Title: oprD (Porin D) in Pseudomonas aeruginosa

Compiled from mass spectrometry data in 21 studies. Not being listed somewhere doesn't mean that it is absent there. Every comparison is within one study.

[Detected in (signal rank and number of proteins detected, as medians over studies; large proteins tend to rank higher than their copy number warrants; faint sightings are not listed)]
* pellicle biofilm	#53 of 1800 (1 study)
* intracellular in epithelial cells (Pseudomonas aeruginosa with Homo sapiens)	#120 of 4200 (1 study)
* cultured cells	#99 of 2700 (17 studies, middle half 38 to 150)
* cultured cells (Pseudomonas aeruginosa with Pseudomonas phage phiKZ)	#460 of 3000 (2 studies, 140 to 790)
* cultured cells (Pseudomonas aeruginosa with Pseudomonas phage WCHPA-P1)	#1700 of 3400 (1 study)

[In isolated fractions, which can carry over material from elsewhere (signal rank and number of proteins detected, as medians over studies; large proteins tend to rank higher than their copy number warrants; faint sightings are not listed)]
* cultured cells, membranes	#2 of 430 (1 study)
* cultured cells, outer membrane	#4 of 490 (1 study)
* cultured cells, extracellular vesicles	#190 of 1500 (2 studies, 11 to 360)

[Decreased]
* oxaborole-resistant mutant 5 vs wild type, in Pseudomonas aeruginosa cultured in LB medium to early stationary phase: 7.4× (n=4)
* oxaborole-resistant mutant 7 vs wild type, in Pseudomonas aeruginosa cultured in LB medium to early stationary phase: 7× (n=4)
* oxaborole-resistant mutant 10 vs wild type, in Pseudomonas aeruginosa cultured in LB medium to early stationary phase: 4.8× (n=4)
* oxaborole-resistant mutant 11 vs wild type, in Pseudomonas aeruginosa cultured in LB medium to early stationary phase: 8.8× (n=4)